Drosophila melanogaster AC – GH08173p [Q0E8E1]

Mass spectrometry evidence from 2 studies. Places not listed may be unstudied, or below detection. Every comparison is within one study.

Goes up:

RpS3 heterozygous mutant vs wild type — wing imaginal discs of third-instar larvae of Drosophila melanogaster — 1.5× (n=3)

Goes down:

P. entomophila infection (6 h) vs uninfected — dissected guts of adult male Drosophila melanogaster — 2.5× (n=5)
P. entomophila infection (16 h) vs uninfected — dissected guts of adult female Drosophila melanogaster — 5.7× (n=5)